**Homo sapiens SIGIRR (Single Ig IL-1-related receptor)**

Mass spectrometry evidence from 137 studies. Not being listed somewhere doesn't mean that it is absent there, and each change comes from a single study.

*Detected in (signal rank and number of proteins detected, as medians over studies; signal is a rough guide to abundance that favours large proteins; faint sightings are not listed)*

• jejunal enteroids	rank 1900 of 6700 (1 study)
• NCI-H660 cells	rank 2200 of 9500 (1 study)
• LS180 cells	rank 2600 of 11000 (1 study)
• kidney tubules	rank 1800 of 5000 (1 study)
• pancreas	rank 1900 of 5400 (2 studies, 1400 to 2400)
• LS174T cells	rank 2100 of 6000 (1 study)
• honeycomb cyst airway	rank 1700 of 3500 (1 study)
• kidney	rank 1900 of 4500 (3 studies, 1700 to 2800)
• NUGC-4 cells	rank 1600 of 2300 (1 study)
• jejunal mucosa	rank 2600 of 6400 (1 study)
• colorectal adenoma	rank 2400 of 5200 (2 studies)
• prostate cancer organoids	rank 2800 of 7100 (1 study)
• Capan-2 cells	rank 2400 of 4900 (1 study)
• intestine	rank 1700 of 2600 (1 study)
• colon organoids	rank 2500 of 5400 (2 studies, 1900 to 3100)
• SW1463 cells	rank 3300 of 8600 (1 study)
• prostate cancer cells	rank 3500 of 9600 (1 study)
• SU.86.86 cells	rank 3200 of 7900 (1 study)
• prostate tumor orthograft (Homo sapiens with Mus musculus)	rank 1900 of 2700 (1 study)
• Caco-2 cells (Homo sapiens with Severe acute respiratory syndrome coronavirus 2)	rank 3200 of 7400 (1 study)
• HPAF-II cells	rank 2700 of 4900 (1 study)
• HT-29 cells	rank 3700 of 9100 (3 studies, 2000 to 4600)
• SW480 cells	rank 3400 of 7500 (2 studies, 2400 to 4400)
• T cells	rank 2800 of 5300 (2 studies, 2800 to 2900)
• colon goblet cells	rank 3200 of 6800 (1 study)
• bronchial epithelial cells	rank 2400 of 3700 (1 study)
• LS1034 cells	rank 3500 of 7900 (1 study)
• Calu-3 cells (Homo sapiens with Severe acute respiratory syndrome coronavirus 2)	rank 3400 of 7400 (3 studies, 2800 to 4800)
• intestinal organoid monolayers (Homo sapiens with microbial community)	rank 3100 of 6300 (1 study)
• jejunal enterocytes	rank 3100 of 6200 (1 study)
• leukemic stem/progenitor cells	rank 3600 of 7800 (1 study)
• enteroids	rank 3200 of 6300 (1 study)
• MCF7 cells	rank 3600 of 7900 (8 studies, middle half 2900 to 4300)
• induced hepatocytes	rank 3200 of 5900 (1 study)
• placenta barrier model	rank 3600 of 7000 (1 study)
• MDA-MB-468 cells	rank 4400 of 11000 (1 study)
• exocrine pancreas	rank 3300 of 5800 (2 studies, 3100 to 3400)
• memory T cells	rank 3200 of 5500 (1 study)
• kidney cortex	rank 3400 of 6200 (1 study)
• iPSC-derived cardiomyocytes	rank 4600 of 11000 (1 study)
• Caco-2 cells	rank 3200 of 5200 (3 studies, 2600 to 3300)
• breast tumor	rank 3400 of 5800 (2 studies, 2800 to 4000)
• EGI-1 cells	rank 3400 of 5800 (1 study)
• peripheral blood mononuclear cells	rank 3600 of 6300 (3 studies, 3200 to 4100)
• kidney tubulointerstitium	rank 3700 of 6800 (1 study)
• LNCaP cells	rank 3600 of 6300 (5 studies, 2300 to 3800)
• transplanted colon organoids	rank 3100 of 4700 (1 study)
• AML cells	rank 3600 of 6000 (1 study)
• naive T cells	rank 3400 of 5400 (1 study)
• CD4+CCR6- T cells	rank 3300 of 5000 (1 study)
• 22Rv1 cells	rank 3600 of 6000 (4 studies, 3000 to 4400)
• liver	rank 3100 of 4600 (1 study)
• CD4+ T cells	rank 4100 of 7700 (2 studies, 4000 to 4200)
• Calu-3 cells	rank 4100 of 7400 (2 studies, 3400 to 4700)
• colon mucosa	rank 3300 of 4900 (1 study)
• bile duct	rank 3200 of 4600 (1 study)
• T47D cells	rank 3600 of 5900 (1 study)
• TEX cells	rank 4000 of 6800 (1 study)
• VCaP cells	rank 3800 of 6300 (2 studies, 3100 to 4600)
• TT cells	rank 4400 of 8100 (1 study)
• sperm	rank 3500 of 5000 (1 study)
• colorectal cancer organoids	rank 4000 of 6400 (1 study)
• COR-L24 cells	rank 4600 of 8500 (1 study)
• DLD-1 cells	rank 4700 of 8900 (3 studies, 3600 to 5400)
• KM12 cells	rank 4100 of 6700 (1 study)
• lung tumor	rank 4100 of 6600 (2 studies, 3900 to 4400)
• OE33 cells	rank 3700 of 5500 (1 study)
• colorectal tumor	rank 4600 of 8000 (2 studies, 4300 to 4900)
• PC-3 cells	rank 4100 of 6500 (2 studies, 2100 to 6100)
• CD8+ CAR-T cells	rank 4100 of 6400 (1 study)
• Ishikawa cells	rank 4300 of 6800 (1 study)
• pancreatic islets	rank 4500 of 6900 (1 study)
• ovarian tumor	rank 5100 of 8900 (1 study)
• mobilized peripheral blood CD34+ cells	rank 4900 of 8300 (1 study)
• KYSE-270 cells	rank 5000 of 8300 (1 study)
• liver metastasis	rank 4600 of 7000 (1 study)
• Jurkat cells	rank 5100 of 8400 (3 studies, 4000 to 6000)
• EBC-1 cells	rank 4800 of 7100 (1 study)
• lung	rank 5600 of 9800 (2 studies, 4100 to 7100)
• HCT116 cells	rank 5200 of 8300 (3 studies, 3600 to 6700)
• metastatic pancreatic ductal adenocarcinoma tumor	rank 4800 of 7000 (1 study)
• HaCaT cells	rank 5500 of 9000 (2 studies, 5400 to 5600)
• BT-20 cells	rank 5200 of 8100 (1 study)
• H441 cells	rank 5100 of 7700 (2 studies, 5100 to 5200)
• lung endothelial cells	rank 5400 of 8500 (1 study)
• induced pluripotent stem cells	rank 5600 of 8800 (4 studies, 3500 to 6500)
• kidney endothelial cells	rank 5600 of 8500 (1 study)
• cardiac endothelial cells	rank 5600 of 8400 (1 study)
• embryoid bodies	rank 6100 of 9500 (1 study)
• HEK293 cells	rank 6800 of 11000 (1 study)
• Merkel cell carcinoma xenograft tumor (Homo sapiens with Mus musculus)	rank 7100 of 11000 (1 study)

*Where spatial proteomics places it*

• plasma membrane	THP-1 cells

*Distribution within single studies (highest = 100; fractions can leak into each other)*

• large intestine cancer cell lines 100, stomach cancer cell lines 92, pancreas cancer cell lines 80, endometrium cancer cell lines 67, down to soft tissue cancer cell lines 13
• MCF7 cells 100, LCC2 cells 67, SK-BR-3 cells 55, HCC70 cells 52, down to BT-549 cells 34
• MCF7 cells 100, HCC1419 cells 79, T47D cells 76, HCC1143 cells 68, down to CAL-51 cells 29
• BEL-1 cells cell surface 100, TOM-1 cells cell surface 55, KOPN-8 cells cell surface 52, SEM cells cell surface 49, down to BV-173 cells cell surface 12
• TALL-104 cells 100, ALL-SIL cells 93, COG-LL-394h cells 73, CCRF-CEM cells 65, down to COG-LL-402h cells 11
• ALL-SIL cells 100, TALL-104 cells 96, CCRF-CEM cells 84, Jurkat cells 82, down to COG-LL-356h cells 21
• SU.86.86 cells 100, TT cells 50, COR-L24 cells 45, KYSE-270 cells 30
• Caco-2 cells membranes 100, PNT2 cells membranes 26
• Jurkat cells 100, CAL-33 cells 77, HEK293T cells 4

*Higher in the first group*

• 22Rv1 prostate cancer cells vs benign RWPE-1 cells, both in MEM [human 22Rv1 prostate cancer cells vs human RWPE-1 benign prostate epithelial cells]: 3.4-fold (n=3)
• embryoid body differentiation vs undifferentiated stem cells [embryoid bodies differentiated from human HS980 embryonic stem cells vs human HS980 embryonic stem cells]: 1.8-fold (n=3)
• neoplastic parenchyma vs histologically healthy acinar parenchyma [microdissected parenchymal regions of pancreas from pancreatic ductal adenocarcinoma patients]: 2-fold (n=9)
• MG132 vs DMSO in complete medium [human HEK293T cells]: 2.2-fold (n=4)
• MG132 vs DMSO in cysteine-free medium [human HEK293T cells]: 2.2-fold (n=4)
• 50 µM mitragynine (24 h) vs DMSO vehicle [human HT-29 colorectal adenocarcinoma cells]: 1.9-fold (n=5)
• iPSC 201B7 vs parental dermal fibroblasts [human induced pluripotent stem cells 201B7 vs human dermal fibroblasts HDF1388 in culture]: quantified only in iPSC (n=3)
• day 7 of differentiation vs day 0 iPSCs [human Ff-I01 iPSCs differentiated into hepatocyte-like cells in 2D culture]: 2.3-fold (n=3)
• day 9 of differentiation vs day 0 iPSCs [human Ff-I01 iPSCs differentiated into hepatocyte-like cells in 2D culture]: 3.4-fold (n=3)
• day 11 of differentiation vs day 0 iPSCs [human Ff-I01 iPSCs differentiated into hepatocyte-like cells in 2D culture]: 2.6-fold (n=3)
• day 13 of differentiation vs day 0 iPSCs [human Ff-I01 iPSCs differentiated into hepatocyte-like cells in 2D culture]: 1.9-fold (n=3); this study has 2 more such comparisons
• LNCaP prostate cancer cells vs benign RWPE-1 cells, both in MEM [human LNCaP prostate cancer cells vs human RWPE-1 benign prostate epithelial cells]: 4.7-fold (n=3)
• 10 nM R1881 vs ethanol vehicle [human LNCaP cells grown in charcoal-stripped serum medium]: 1.7-fold (n=3)
• STARD7 shRNA knockdown vs control shRNA [human MCF7 breast cancer cells]: 2.2-fold (n=3)
• long-term estrogen-deprived (LTED) vs parental, both serum-starved and unstimulated [human MCF7 breast cancer cells]: 1.5-fold (n=3)
• long-term estrogen-deprived (LTED) cells in their own estrogen-free medium vs parental cells in normal medium [human MCF7 breast cancer cells]: 1.7-fold (n=3)
• long-term estrogen deprivation vs parental regular medium [human MCF7 breast cancer cells]: 1.5-fold (n=3)
• DOT1L inhibitor plus EZH2 inhibitor vs DMSO [human OCI-Ly8 diffuse large B cell lymphoma cells]: 1.6-fold (n=4)
• long-term zinc treatment vs untreated [human PC-3 prostate cancer cells]: quantified only in PC-3 zinc (n=3)
• PC3 prostate cancer cells vs benign RWPE-1 cells, both in MEM [human PC3 prostate cancer cells vs human RWPE-1 benign prostate epithelial cells]: 2.2-fold (n=3)
• CTCF degradation by IAA (48 h) vs untreated [human SEM B-cell acute lymphoblastic leukemia cells carrying an auxin-inducible degron on CTCF]: 1.4-fold (n=3)
• DOT1L inhibitor plus EZH2 inhibitor vs DMSO [human SU-DHL-6 diffuse large B cell lymphoma cells]: 1.5-fold (n=4)
• temozolomide for 6 days vs untreated [human U251 glioblastoma cells under continuous temozolomide treatment]: quantified only in Day 6 (n=5)
• laminar shear stress vs static [human umbilical vein endothelial cells (HUVEC) cultured under flow or static conditions]: 2.8-fold (n=4)
• laminar vs oscillatory shear stress [human umbilical vein endothelial cells (HUVEC) cultured under flow or static conditions]: 2.6-fold (n=4)

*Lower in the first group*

• PeS-9 (4 µM, 48 h) vs DMSO vehicle [human 22Rv1 prostate cancer cells]: 2.2-fold (n=3)
• colorectal cancer vs adenoma [colorectal carcinoma tissue vs colorectal adenoma tissue]: 1.8-fold (n=30)
• embryoid body differentiation vs undifferentiated stem cells [embryoid bodies differentiated from human H9 embryonic stem cells vs human H9 embryonic stem cells]: 2.8-fold (n=3)
• invasive carcinoma vs FOXJ1-negative epithelium [laser-microdissected epithelial cells from human fallopian tube lesions and high-grade serous carcinoma]: 2.2-fold (n=6)
• gefitinib-resistant HCC827/GR vs parental HCC827 [human HCC827 lung adenocarcinoma cells]: 6.8-fold (n=3)
• CB093 (24 h) vs DMSO [human HCT-116 colon cancer cells]: 1.5-fold (n=4)
• indisulam (24 h) vs DMSO [human HCT116 cells]: 2.5-fold (n=6)
• PNPLA3-I148M vs wild-type PNPLA3 [human Hep3B hepatoma cells with endogenous PNPLA3 (HiBiT-tagged)]: 2.1-fold (n=8)
• PNPLA3-I148M vs wild-type PNPLA3, both treated with oleic acid for 16 h [human Hep3B hepatoma cells with endogenous PNPLA3 (HiBiT-tagged)]: 1.4-fold (n=8)
• elesclomol with CuCl2 vs vehicle (DMSO) [human HT-1080 fibrosarcoma cells]: 1.4-fold (n=3)
• day 3 of neuronal differentiation vs undifferentiated iPSCs [human KOLF2.1J iPSCs differentiated into neurons in culture]: quantified only in day 0 (n=5)
• day 7 of neuronal differentiation vs undifferentiated iPSCs [human KOLF2.1J iPSCs differentiated into neurons in culture]: quantified only in day 0 (n=5)
• day 10 of neuronal differentiation vs undifferentiated iPSCs [human KOLF2.1J iPSCs differentiated into neurons in culture]: quantified only in day 0 (n=5)
• day 14 of neuronal differentiation vs undifferentiated iPSCs [human KOLF2.1J iPSCs differentiated into neurons in culture]: 2.8-fold (n=5)
• day 21 of neuronal differentiation vs undifferentiated iPSCs [human KOLF2.1J iPSCs differentiated into neurons in culture]: 3.4-fold (n=5)
• hepatocellular carcinoma vs intrahepatic cholangiocarcinoma on normal liver [fresh-frozen tumour tissue from patients with liver or bile duct cancers]: 7.1-fold (n=6)
• squamous cell carcinoma vs adenocarcinoma [early-stage non-small cell lung cancer tumours]: 1.6-fold (n=32)
• large cell carcinoma vs adenocarcinoma [early-stage non-small cell lung cancer tumours]: 1.3-fold (n=22)
• stimulation (anti-CD3/CD28, IL-12, IL-18, 18 h) vs IL-2 only [IL-2 expanded human MAIT cells isolated from blood and cultured]: 1.7-fold (n=4)
• TA shRNA knockdown vs wild type (10 days) [human MKL-1 Merkel cell carcinoma cells]: 1.5-fold (n=3)
• RMC-7977 (168 h) vs DMSO [human PANC-1 pancreatic cancer cells]: 1.8-fold (n=3)
• signet ring carcinoma cells vs non-cancerous epithelial cells [laser-microdissected cells from formalin-fixed prostate tissue of a patient with signet ring cell carcinoma]: 1.8-fold (n=3)
• reconditioning with whole blood vs decellularized [tissue-engineered human veins]: 1.8-fold (n=15)

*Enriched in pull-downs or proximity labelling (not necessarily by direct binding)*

• Ac4GalNAz-labelled pull-down vs vehicle (DMSO) pull-down [streptavidin pull-downs of newly synthesized extracellular matrix proteins from human NCI-H358 lung carcinoma cell tumoroids]: quantified only in tumoroid Ac4GalNAz (n=4)

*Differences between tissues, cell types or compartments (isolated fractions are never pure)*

• membrane/organelle fraction vs cytosol, resting cells [Homo sapiens CD4+ T cells]: 3.7-fold higher (n=3)
• islets vs exocrine tissue, non-pregnant [Homo sapiens]: 1.6-fold lower (n=6)
• PC3 vs 22RV1 cells, both vehicle controls in full medium [Homo sapiens]: 5.8-fold lower (n=2)

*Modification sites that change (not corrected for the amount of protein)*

• S383 phosphorylation (Q6IA17): CRP-XL (10 µg/ml, 5 min) vs resting [washed blood platelets from healthy adult volunteers]: 1.5-fold higher (n=5)
• S383 phosphorylation (Q6IA17): SCF (30 min) vs untreated [human skin-derived mast cells cultured from skin]: 2.3-fold higher (n=3)
• S383 phosphorylation (Q6IA17): SCF (30 min) vs untreated [human skin-derived mast cells cultured from foreskin tissue]: 2.3-fold higher (n=3)
• Y313 phosphotyrosine (Q6IA17): ETC-159 (56 h) vs vehicle [orthotopic xenograft tumours of human HPAF-II pancreatic cancer cells in NSG mice]: 3.2-fold lower (n=5)
• Y402 phosphotyrosine (Q6IA17): ETC-159 (56 h) vs vehicle [orthotopic xenograft tumours of human HPAF-II pancreatic cancer cells in NSG mice]: 2.1-fold higher (n=5)